Title: TCDM_02643 (AMP-activated protein kinase glycogen-binding domain-containing protein) in Trypanosoma cruzi [V5BQQ6]

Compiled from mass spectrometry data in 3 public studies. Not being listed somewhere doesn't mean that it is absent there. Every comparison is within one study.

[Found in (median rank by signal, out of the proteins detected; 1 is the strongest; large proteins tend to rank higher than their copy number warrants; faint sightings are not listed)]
• cultured cells (Trypanosoma cruzi with Rattus norvegicus)  no. 190 of 3100 (1 study)
• cultured cells  no. 390 of 3200 (3 studies, 31 to 990)

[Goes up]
• metacyclic trypomastigotes vs epimastigotes — Trypanosoma cruzi Sylvio X10 metacyclic trypomastigotes purified from culture vs Trypanosoma cruzi Sylvio X10 epimastigotes from axenic culture — 1.8-fold (n=4)
• amastigotes vs epimastigotes — Trypanosoma cruzi Sylvio X10 amastigotes purified from infected H9-C2 cardiomyocyte cultures vs Trypanosoma cruzi Sylvio X10 epimastigotes from axenic culture — 1.8-fold (n=4)
• cell-derived trypomastigotes vs epimastigotes — Trypanosoma cruzi Sylvio X10 cell culture-derived trypomastigotes from infected H9-C2 cardiomyocyte cultures vs Trypanosoma cruzi Sylvio X10 epimastigotes from axenic culture — 1.4-fold (n=4)